# Rattus norvegicus Eif3m, Eukaryotic translation initiation factor 3 subunit M [D3ZAZ0]

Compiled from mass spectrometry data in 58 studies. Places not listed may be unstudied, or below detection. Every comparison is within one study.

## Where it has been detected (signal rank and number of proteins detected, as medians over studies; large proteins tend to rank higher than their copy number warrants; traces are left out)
RCS cells  no. 270 of 3400 (1 study)
cultured neuronal cells  no. 610 of 6300 (1 study)
ovary  no. 420 of 2400 (1 study)
INS-1E cells  no. 730 of 6300 (2 studies, 720 to 730)
heart primordium  no. 800 of 7200 (1 study)
primitive heart tube  no. 840 of 7100 (1 study)
cardiac fibroblasts  no. 560 of 2800 (1 study)
astrocytes  no. 640 of 3700 (1 study)
PC12 cells  no. 670 of 3700 (2 studies, 420 to 910)
thymus  no. 700 of 3800 (1 study)
neurointermediate lobe of pituitary  no. 1200 of 7400 (2 studies, 1100 to 1300)
right atrium  no. 1100 of 5700 (1 study)
left atrium  no. 1100 of 5600 (1 study)
cardiomyocyte-neuron co-culture  no. 740 of 2500 (1 study)
spinal cord  no. 1200 of 6700 (2 studies, 1200 to 1300)
NR8383 cells  no. 1400 of 6000 (1 study)
prostate  no. 1200 of 3900 (1 study)
primary hepatocytes  no. 900 of 2200 (1 study)
oligodendrocyte precursor cells  no. 1100 of 3400 (1 study)
left ventricle  no. 1500 of 5400 (1 study)
right ventricle  no. 1500 of 5300 (1 study)
cardiomyocytes  no. 1400 of 3500 (2 studies, 680 to 2100)
cortical neurons  no. 1600 of 4700 (1 study)
trigeminal ganglion  no. 1800 of 4800 (1 study)
bone marrow mesenchymal stromal cells  no. 2300 of 7300 (1 study)
heart left ventricle  no. 1500 of 3100 (2 studies, 1300 to 1700)
cochlea  no. 1200 of 2000 (1 study)
kidney  no. 2300 of 7300 (3 studies, 1700 to 4800)
testis  no. 1800 of 4400 (2 studies, 1600 to 2100)
liver  no. 1700 of 3600 (6 studies, 1000 to 2400)
frontal cortex  no. 2500 of 6700 (1 study)
nucleus accumbens  no. 2400 of 5900 (2 studies, 2400 to 2500)
heart  no. 2200 of 4600 (5 studies, 1100 to 3600)
cerebral cortex  no. 2100 of 3900 (1 study)
lung  no. 3000 of 7600 (2 studies, 2300 to 3700)
spermatids  no. 2300 of 4200 (1 study)
brain  no. 2800 of 6100 (2 studies, 2000 to 3600)
INS-1 cells  no. 2600 of 5000 (1 study)
skeletal muscle  no. 2200 of 3400 (1 study)
spermatocytes  no. 2500 of 4300 (1 study)
Sertoli cells  no. 2600 of 4400 (1 study)
R28 cells  no. 2600 of 4200 (1 study)
hippocampus  no. 3100 of 5200 (6 studies, 1100 to 4600)
atrial cardiomyocytes  no. 3000 of 4400 (1 study)

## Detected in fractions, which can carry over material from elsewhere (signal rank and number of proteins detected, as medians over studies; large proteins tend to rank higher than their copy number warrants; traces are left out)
INS-1E cells, membranes  no. 720 of 9300 (1 study)
INS-1E cells, cytoplasm  no. 740 of 6800 (1 study)
cultured neuronal cells, culture medium  no. 660 of 2900 (1 study)
INS-1E cells, nucleus  no. 1200 of 9300 (1 study)
L6 myoblasts, membranes  no. 1800 of 6200 (1 study)

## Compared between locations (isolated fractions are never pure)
heart tissue of rats; left atrium vs left ventricle: 1.5× higher (n=3)
heart tissue of rats; right atrium vs right ventricle: 1.6× higher (n=3)